SARS1 (Serine--tRNA ligase, cytoplasmic), Oryctolagus cuniculus

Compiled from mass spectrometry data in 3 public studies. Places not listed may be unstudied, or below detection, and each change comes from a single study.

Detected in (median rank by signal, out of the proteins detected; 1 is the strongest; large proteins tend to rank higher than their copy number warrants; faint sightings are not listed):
  heart left ventricle | rank 990 of 4300 (1 study)
  liver (Oryctolagus cuniculus with Rabbit haemorrhagic disease virus) | rank 610 of 1200 (1 study)
  liver | rank 780 of 1100 (1 study)

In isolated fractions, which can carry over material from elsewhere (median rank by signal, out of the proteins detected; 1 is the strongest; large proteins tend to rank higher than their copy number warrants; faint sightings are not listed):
  brain, extracellular vesicles | rank 310 of 1600 (1 study)